CELE_Y39A3CL.3, C4-dicarboxylate ABC transporter in Caenorhabditis elegans

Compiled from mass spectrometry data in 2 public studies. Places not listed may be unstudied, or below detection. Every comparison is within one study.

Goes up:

- day 15 vs day 1 of adulthood, wild type [whole adult C. elegans worms]: 1.7x (n=4)

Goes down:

- UV-B (60 mJ/cm2, 6 h) vs mock treatment [whole L1 larvae of Caenorhabditis elegans (wild type N2)]: 23x (n=5)
- daf-2(e1370) vs wild type, both at day 15 of adulthood [whole adult C. elegans worms]: 2.1x (n=4)